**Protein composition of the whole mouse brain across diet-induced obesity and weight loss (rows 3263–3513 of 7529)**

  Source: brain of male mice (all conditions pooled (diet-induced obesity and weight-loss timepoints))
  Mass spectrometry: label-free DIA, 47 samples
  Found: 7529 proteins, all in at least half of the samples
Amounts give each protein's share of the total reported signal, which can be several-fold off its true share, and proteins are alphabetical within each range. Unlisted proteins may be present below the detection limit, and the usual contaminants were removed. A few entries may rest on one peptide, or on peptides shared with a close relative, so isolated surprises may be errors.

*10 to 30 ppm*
  Broad substrate specificity ATP-binding cassette transporter ABCG2 (Abcg2) [Q7TMS5]
  Acyl-CoA-binding domain-containing protein 5 (Acbd5) [Q5XG73]
  Acetylcholinesterase (Ache) [P21836]
  Acyl-coenzyme A thioesterase 2, mitochondrial (Acot2) [Q9QYR9]
  Beta-actin-like protein 2 (Actbl2) [Q8BFZ3]
  Acireductone dioxygenase (Adi1) [Q99JT9]
  Alsin (Als2) [Q920R0]
  AP-4 complex subunit epsilon-1 (Ap4e1) [Q80V94]
  Amyloid beta precursor protein binding family B member 1 (Apbb1) [Q9QXJ1]
  Amyloid beta precursor like protein 2 (Aplp2) [Q06335]
  DCC-interacting protein 13-beta (Appl2) [Q8K3G9]
  Arf-GAP with Rho-GAP domain, ANK repeat and PH domain-containing protein 1 (Arap1) [Q4LDD4]
  Rho GTPase-activating protein 23 (Arhgap23) [Q69ZH9]
  Rho GTPase-activating protein 5 (Arhgap5) [P97393]
  Beta-arrestin-1 (Arrb1) [Q8BWG8]
  Astrotactin-2 (Astn2) [Q80Z10]
  Endoplasmic reticulum transmembrane helix translocase (Atp13a1) [Q9EPE9]
  Bcl-2-like protein 13 (Bcl2l13) [P59017]
  BRI3-binding protein (Bri3bp) [Q8BXV2]
  C2 domain-containing protein 5 (C2cd5) [Q7TPS5]
  Voltage-dependent N-type calcium channel subunit alpha-1B (Cacna1b) [O55017]
  Multifunctional protein CAD (Cad) [B2RQC6]
  Calmodulin-regulated spectrin-associated protein 2 (Camsap2) [Q8C1B1]
  Cerebellin-3 (Cbln3) [Q9JHG0]
  Cystathionine beta-synthase (Cbs) [Q91WT9]
  Cell division cycle and apoptosis regulator protein 1 (Ccar1) [Q8CH18]
  Girdin (Ccdc88a) [Q5SNZ0]
  Copper chaperone for superoxide dismutase (Ccs) [Q9WU84]
  Cytidine deaminase (Cda) [P56389]
  Ceramide synthase 1 (Cers1) [P27545]
  Chromodomain-helicase-DNA-binding protein 4 (Chd4) [Q6PDQ2]
  Rab proteins geranylgeranyltransferase component A 1 (Chm) [Q9QXG2]
  Charged multivesicular body protein 1B2 (Chmp1b2) [Q9CQD4]
  Cholinephosphotransferase 1 (Chpt1) [Q8C025]
  Muscarinic acetylcholine receptor M4 (Chrm4) [P32211]
  H(+)/Cl(-) exchange transporter 4 (Clcn4) [Q61418]
  Clustered mitochondria protein homolog (Cluh) [Q5SW19]
  Contactin-4 (Cntn4) [Q69Z26]
  COMM domain-containing protein 2 (Commd2) [Q8BXC6]
  COMM domain-containing protein 3 (Commd3) [Q63829]
  Cytochrome c oxidase subunit 7A2-like, mitochondrial (Cox7a2l) [Q61387]
  Copine-3 (Cpne3) [Q8BT60]
  Oxygen-dependent coproporphyrinogen-III oxidase, mitochondrial (Cpox) [P36552]
  Casein kinase I isoform gamma-3 (Csnk1g3) [Q8C4X2]
  Beta-catenin-like protein 1 (Ctnnbl1) [Q9CWL8]
  Procathepsin L (Ctsl) [P06797]
  Cullin-4A (Cul4a) [Q3TCH7]
  Copper homeostasis protein cutC homolog (Cutc) [Q9D8X1]
  D-amino-acid oxidase (Dao) [P18894]
  Dephospho-CoA kinase domain-containing protein (Dcakd) [Q8BHC4]
  Probable ATP-dependent RNA helicase DDX46 (Ddx46) [Q569Z5]
  Dynein axonemal heavy chain 8 (Dnah8) [Q91XQ0]
  Mitochondrial import inner membrane translocase subunit TIM14 (Dnajc19) [Q9CQV7]
  Dedicator of cytokinesis protein 7 (Dock7) [Q8R1A4]
  Dipeptidyl peptidase 2 (Dpp7) [Q9ET22]
  Dipeptidyl peptidase 9 (Dpp9) [Q8BVG4]
  Evolutionarily conserved signaling intermediate in Toll pathway, mitochondrial (Ecsit) [Q9QZH6]
  Enhancer of mRNA-decapping protein 4 (Edc4) [Q3UJB9]
  Ephrin-B3 (Efnb3) [O35393]
  Protein EFR3 homolog A (Efr3a) [Q8BG67]
  EH domain-binding protein 1 (Ehbp1) [Q69ZW3]
  Translation initiation factor eIF2B subunit beta (Eif2b2) [Q99LD9]
  Translation initiation factor eIF2B subunit epsilon (Eif2b5) [Q8CHW4]
  ER membrane protein complex subunit 8 (Emc8) [O70378]
  Ephrin type-B receptor 1 (Ephb1) [Q8CBF3]
  Endoplasmic reticulum metallopeptidase 1 (Ermp1) [Q3UVK0]
  ERO1-like protein alpha (Ero1a) [Q8R180]
  Extended synaptotagmin-2 (Esyt2) [Q3TZZ7]
  Protein eva-1 homolog A (Eva1a) [Q91WM6]
  Exocyst complex component 6B (Exoc6b) [A6H5Z3]
  Fatty acid-binding protein, adipocyte (Fabp4) [P04117]
  Acyl-CoA 6-desaturase (Fads2) [Q9Z0R9]
  F-box/LRR-repeat protein 20 (Fbxl20) [Q9CZV8]
  F-box only protein 3 (Fbxo3) [Q9DC63]
  Flap endonuclease 1 (Fen1) [P39749]
  FERRY endosomal RAB5 effector complex subunit 3 (Ferry3) [Q91YN0]
  Protein flightless-1 homolog (Flii) [Q9JJ28]
  Formin-2 (Fmn2) [Q9JL04]
  FSD1-like protein (Fsd1l) [Q8BYN5]
  Glucose-6-phosphatase 3 (G6pc3) [Q6NSQ9]
  Gamma-aminobutyric acid receptor subunit alpha-2 (Gabra2) [P26048]
  Non-lysosomal glucosylceramidase (Gba2) [Q69ZF3]
  Glutamine--fructose-6-phosphate aminotransferase [isomerizing] 1 (Gfpt1) [P47856]
  Protein C10 (Grcc10) [O35127]
  Metabotropic glutamate receptor 7 (Grm7) [Q68ED2]
  General transcription factor 3C polypeptide 1 (Gtf3c1) [Q8K284]
  Potassium/sodium hyperpolarization-activated cyclic nucleotide-gated channel 1 (Hcn1) [O88704]
  Hepatoma-derived growth factor-related protein 2 (Hdgfl2) [Q3UMU9]
  E3 ubiquitin-protein ligase HECTD1 (Hectd1) [Q69ZR2]
  Signal peptide peptidase (Hm13) [Q9D8V0]
  Islet cell autoantigen 1 (Ica1) [P97411]
  2-hydroxyacyl-CoA lyase 2 (Ilvbl) [Q8BU33]
  Interactor protein for cytohesin exchange factors 1 (Ipcef1) [Q5DU31]
  T-cell immunomodulatory protein (Itfg1) [Q99KW9]
  Inter-alpha-trypsin inhibitor heavy chain H3 (Itih3) [Q61704]
  Intersectin-2 (Itsn2) [Q9Z0R6]
  Potassium voltage-gated channel subfamily A member 4 (Kcna4) [Q61423]
  Potassium voltage-gated channel subfamily A member 6 (Kcna6) [Q61923]
  G protein-activated inward rectifier potassium channel 2 (Kcnj6) [P48542]
  UPF0606 protein KIAA1549 (Kiaa1549) [Q68FD9]
  Ragulator complex protein LAMTOR5 (Lamtor5) [Q9D1L9]
  Lysocardiolipin acyltransferase 1 (Lclat1) [Q3UN02]
  Lipoma-preferred partner homolog (Lpp) [Q8BFW7]
  E3 ubiquitin-protein ligase listerin (Ltn1) [Q6A009]
  Protein LZIC (Lzic) [Q8K3C3]
  Membrane-associated guanylate kinase, WW and PDZ domain-containing protein 2 (Magi2) [Q9WVQ1]
  Mesencephalic astrocyte-derived neurotrophic factor (Manf) [Q9CXI5]
  Microtubule-associated serine/threonine-protein kinase 1 (Mast1) [Q9R1L5]
  Microtubule-associated serine/threonine-protein kinase 3 (Mast3) [Q3U214]
  Megakaryocyte-associated tyrosine-protein kinase (Matk) [P41242]
  Methylmalonyl-CoA epimerase, mitochondrial (Mcee) [Q9D1I5]
  Major facilitator superfamily domain-containing protein 6 (Mfsd6) [Q8CBH5]
  Corrinoid adenosyltransferase MMAB (Mmab) [Q9D273]
  Methylthioribose-1-phosphate isomerase (Mri1) [Q9CQT1]
  Large ribosomal subunit protein uL11m (Mrpl11) [Q9CQF0]
  Small ribosomal subunit protein uS15m (Mrps15) [Q9DC71]
  Small ribosomal subunit protein bS1m (Mrps28) [Q9CY16]
  Myocardin-related transcription factor B (Mrtfb) [P59759]
  Methylsterol monooxygenase 1 (Msmo1) [Q9CRA4]
  NADH-ubiquinone oxidoreductase chain 2 (mt-Nd2) [P03893]
  Mitochondrial amidoxime-reducing component 1 (Mtarc1) [Q9CW42]
  Phosphatidylinositol-3-phosphate phosphatase MTMR7 (Mtmr7) [Q9Z2C9]
  Myotubularin-related protein 9 (Mtmr9) [Q9Z2D0]
  Mitochondrial transcription rescue factor 1 (Mtres1) [Q9CQF4]
  Major urinary protein 4 (Mup4) [P11590]
  Mevalonate kinase (Mvk) [Q9R008]
  Neuronal calcium sensor 1 (Ncs1) [Q8BNY6]
  Nischarin (Nisch) [Q80TM9]
  Neuroligin-1 (Nlgn1) [Q99K10]
  NPC intracellular cholesterol transporter 1 (Npc1) [O35604]
  Nuclear receptor-binding protein (Nrbp1) [Q99J45]
  Nuclear receptor-interacting protein 2 (Nrip2) [Q9JHR9]
  NudC domain-containing protein 2 (Nudcd2) [Q9CQ48]
  FMR1-interacting protein NUFIP2 (Nufip2) [Q5F2E7]
  Nuclear mitotic apparatus protein 1 (Numa1) [E9Q7G0]
  Peroxisomal N(1)-acetyl-spermine/spermidine oxidase (Paox) [Q8C0L6]
  PDZ and LIM domain protein 1 (Pdlim1) [O70400]
  PDZ and LIM domain protein 5 (Pdlim5) [Q8CI51]
  Platelet-activating factor acetylhydrolase (Pla2g7) [Q60963]
  1-phosphatidylinositol 4,5-bisphosphate phosphodiesterase eta-2 (Plch2) [A2AP18]
  Plexin-B2 (Plxnb2) [B2RXS4]
  Pro-MCH (Pmch) [P56942]
  Calcium-independent phospholipase A2-gamma (Pnpla8) [Q8K1N1]
  Polymerase delta-interacting protein 2 (Poldip2) [Q91VA6]
  DNA-directed RNA polymerase II subunit RPB3 (Polr2c) [P97760]
  Peptidyl-prolyl cis-trans isomerase F, mitochondrial (Ppif) [Q99KR7]
  Protein phosphatase 1 regulatory subunit 12C (Ppp1r12c) [Q3UMT1]
  Protein phosphatase 1 regulatory subunit 3F (Ppp1r3f) [Q9JIG4]
  Serine/threonine-protein phosphatase 4 regulatory subunit 3B (Ppp4r3b) [Q922R5]
  Serine/threonine-protein phosphatase 4 regulatory subunit 4 (Ppp4r4) [Q8C0Y0]
  5'-AMP-activated protein kinase catalytic subunit alpha-1 (Prkaa1) [Q5EG47]
  5'-AMP-activated protein kinase subunit beta-2 (Prkab2) [Q6PAM0]
  Interferon-inducible double-stranded RNA-dependent protein kinase activator A (Prkra) [Q9WTX2]
  Proteasome inhibitor PI31 subunit (Psmf1) [Q8BHL8]
  Polypyrimidine tract-binding protein 1 (Ptbp1) [P17225]
  Receptor-type tyrosine-protein phosphatase F (Ptprf) [A2A8L5]
  Receptor-type tyrosine-protein phosphatase-like N (Ptprn) [Q60673]
  Putative peptidyl-tRNA hydrolase PTRHD1 (Ptrhd1) [D3Z4S3]
  Small membrane A-kinase anchor protein (Q9CPS8)
  Glutamyl-tRNA(Gln) amidotransferase subunit A, mitochondrial (Qrsl1) [Q9CZN8]
  Ras-related protein Rab-24 (Rab24) [P35290]
  Ras-related protein Rab-33A (Rab33a) [P97950]
  mRNA export factor (Rae1) [Q8C570]
  RNA binding protein fox-1 homolog 3 (Rbfox3) [Q8BIF2]
  Calcipressin-1 (Rcan1) [Q9JHG6]
  Reticulocalbin-1 (Rcn1) [Q05186]
  Reticulophagy regulator 2 (Retreg2) [Q6NS82]
  Oligoribonuclease, mitochondrial (Rexo2) [Q9D8S4]
  E3 ubiquitin-protein ligase RNF123 (Rnf123) [Q5XPI3]
  Roundabout homolog 2 (Robo2) [Q7TPD3]
  Replication protein A 70 kDa DNA-binding subunit (Rpa1) [Q8VEE4]
  Large ribosomal subunit protein eL30 (Rpl30) [P62889]
  Regulation of nuclear pre-mRNA domain-containing protein 1A (Rprd1a) [Q8VDS4]
  Regulation of nuclear pre-mRNA domain-containing protein 1B (Rprd1b) [Q9CSU0]
  Small ribosomal subunit protein uS19 (Rps15) [P62843]
  NAD(P)H oxidoreductase RTN4IP1, mitochondrial (Rtn4ip1) [Q924D0]
  NAD(+) hydrolase SARM1 (Sarm1) [Q6PDS3]
  Serine--tRNA ligase, mitochondrial (Sars2) [Q9JJL8]
  U4/U6.U5 tri-snRNP-associated protein 1 (Sart1) [Q9Z315]
  Secretory carrier-associated membrane protein 3 (Scamp3) [O35609]
  Sodium channel protein type 1 subunit alpha (Scn1a) [A2APX8]
  Sodium channel regulatory subunit beta-3 (Scn3b) [Q8BHK2]
  N-terminal kinase-like protein (Scyl1) [Q9EQC5]
  Semaphorin-4A (Sema4a) [Q62178]
  Selenide, water dikinase 1 (Sephs1) [Q8BH69]
  Septin-1 (Septin1) [P42209]
  Protein shisa-6 (Shisa6) [Q3UH99]
  Superkiller complex protein 8 (Skic8) [Q9ERF3]
  Zinc transporter ZIP6 (Slc39a6) [Q8C145]
  Anion exchange protein 3 (Slc4a3) [P16283]
  Small acidic protein (Smap) [Q9R0P4]
  SWI/SNF-related matrix-associated actin-dependent regulator of chromatin subfamily A member 1 (Smarca1) [Q6PGB8]
  SWI/SNF-related matrix-associated actin-dependent regulator of chromatin subfamily B member 1 (Smarcb1) [Q9Z0H3]
  Structural maintenance of chromosomes protein 1A (Smc1a) [Q9CU62]
  WD40 repeat-containing protein SMU1 (Smu1) [Q3UKJ7]
  U2 small nuclear ribonucleoprotein B'' (Snrpb2) [Q9CQI7]
  Protein SON (Son) [Q9QX47]
  VPS10 domain-containing receptor SorCS2 (Sorcs2) [Q9EPR5]
  Son of sevenless homolog 1 (Sos1) [Q62245]
  Protein spire homolog 1 (Spire1) [Q52KF3]
  SPRY domain-containing protein 4 (Spryd4) [Q91WK1]
  Signal recognition particle 14 kDa protein (Srp14) [P16254]
  Signal recognition particle subunit SRP68 (Srp68) [Q8BMA6]
  Signal recognition particle receptor subunit beta (Srprb) [P47758]
  Translocon-associated protein subunit gamma (Ssr3) [Q9DCF9]
  Signal transducer and activator of transcription 1 (Stat1) [P42225]
  Serine/threonine-protein kinase 38-like (Stk38l) [Q7TSE6]
  Syntaxin-8 (Stx8) [O88983]
  SURP and G-patch domain-containing protein 2 (Sugp2) [Q8CH09]
  FACT complex subunit SPT16 (Supt16h) [Q920B9]
  Surfeit locus protein 1 (Surf1) [P09925]
  Synaptotagmin-3 (Syt3) [O35681]
  Synaptotagmin-5 (Syt5) [Q9R0N5]
  Synaptotagmin-like protein 2 (Sytl2) [Q99N50]
  Translational activator of cytochrome c oxidase 1 (Taco1) [Q8K0Z7]
  Tubulin-specific chaperone E (Tbce) [Q8CIV8]
  TBC domain-containing protein kinase-like protein (Tbck) [Q8BM85]
  FAST kinase domain-containing protein 4 (Tbrg4) [Q91YM4]
  Tudor and KH domain-containing protein (Tdrkh) [Q80VL1]
  Thiamine-triphosphatase (Thtpa) [Q8JZL3]
  Rho guanine nucleotide exchange factor TIAM2 (Tiam2) [Q6ZPF3]
  Transmembrane 9 superfamily member 3 (Tm9sf3) [Q9ET30]
  Protein kish-A (Tmem167a) [Q9CR64]
  Trafficking protein particle complex subunit 12 (Trappc12) [Q8K2L8]
  Trafficking protein particle complex subunit 6B (Trappc6b) [Q9D289]
  E3 ubiquitin-protein ligase TRIM32 (Trim32) [Q8CH72]
  Short transient receptor potential channel 4-associated protein (Trpc4ap) [Q9JLV2]
  Transient receptor potential cation channel subfamily V member 2 (Trpv2) [Q9WTR1]
  Tuberin (Tsc2) [Q61037]
  Tetratricopeptide repeat protein 39C (Ttc39c) [Q8VE09]
  Thioredoxin domain-containing protein 9 (Txndc9) [Q9CQ79]
  Ubiquitin-conjugating enzyme E2 J1 (Ube2j1) [Q9JJZ4]
  Ubiquitin-conjugating enzyme E2 Q1 (Ube2q1) [Q7TSS2]
  Nucleolar transcription factor 1 (Ubtf) [P25976]
  E3 UFM1-protein ligase 1 (Ufl1) [Q8CCJ3]
  Uroporphyrinogen decarboxylase (Urod) [P70697]
  Ubiquitin carboxyl-terminal hydrolase 11 (Usp11) [Q99K46]
  Ubiquitin carboxyl-terminal hydrolase 47 (Usp47) [Q8BY87]
  Vesicle-associated membrane protein 4 (Vamp4) [O70480]
  Vesicle-associated membrane protein 7 (Vamp7) [P70280]
  Vacuolar protein sorting-associated protein 11 homolog (Vps11) [Q91W86]
  VPS35 endosomal protein-sorting factor-like (Vps35l) [Q8BWQ6]
  Vacuolar protein-sorting-associated protein 36 (Vps36) [Q91XD6]
  Vacuolar protein sorting-associated protein 37C (Vps37c) [Q8R105]
  Vesicle transport through interaction with t-SNAREs homolog 1A (Vti1a) [O89116]
  WASH complex subunit 1 (Washc1) [Q8VDD8]
  WAS/WASL-interacting protein family member 2 (Wipf2) [Q6PEV3]
  WD repeat domain phosphoinositide-interacting protein 2 (Wipi2) [Q80W47]
  NEDD4-like E3 ubiquitin-protein ligase WWP1 (Wwp1) [Q8BZZ3]
  Zinc finger FYVE domain-containing protein 1 (Zfyve1) [Q810J8]
  Protein ZNRD2 (Znrd2) [P56873]